## SAOUHSC_02670 SHSP domain-containing protein, Staphylococcus aureus

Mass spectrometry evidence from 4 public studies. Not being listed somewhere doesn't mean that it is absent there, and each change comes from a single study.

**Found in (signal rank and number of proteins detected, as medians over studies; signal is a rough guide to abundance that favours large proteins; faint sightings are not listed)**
cultured cells: rank 730 of 1600 (3 studies, 580 to 760)

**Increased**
monensin-resistant mutant 2 vs susceptible parent strain — Staphylococcus aureus USA300 JE2 strains grown in Mueller-Hinton broth — 1.4x (n=2)
monensin-resistant mutant 4 vs susceptible parent strain — Staphylococcus aureus USA300 JE2 strains grown in Mueller-Hinton broth — 1.4x (n=2)
3.13 µM I16 vs DMSO, exponential phase — Staphylococcus aureus NCTC 8325 cultures in exponential growth phase — 3.2x (n=3)